**A0A3Q7FN98 (Alanine--tRNA ligase), Solanum lycopersicum**

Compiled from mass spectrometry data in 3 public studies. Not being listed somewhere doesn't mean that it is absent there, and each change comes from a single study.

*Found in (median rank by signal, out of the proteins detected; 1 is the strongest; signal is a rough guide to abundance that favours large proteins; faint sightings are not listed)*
• stamen	rank 390 of 2100 (1 study)
• leaf	rank 630 of 2100 (1 study)

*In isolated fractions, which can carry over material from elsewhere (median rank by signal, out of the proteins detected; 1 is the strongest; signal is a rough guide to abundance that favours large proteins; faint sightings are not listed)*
• phloem exudate	rank 230 of 1900 (1 study)